# MGAL_10B002933, Endoplasmic reticulum resident protein 29, Mytilus galloprovincialis

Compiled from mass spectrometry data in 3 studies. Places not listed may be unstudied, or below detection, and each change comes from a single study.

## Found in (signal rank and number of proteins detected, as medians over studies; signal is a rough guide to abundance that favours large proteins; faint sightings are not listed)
* gill; rank 780 of 3600 (1 study)
* hemocytes; rank 470 of 1100 (1 study)
* oocytes; rank 960 of 2700 (1 study)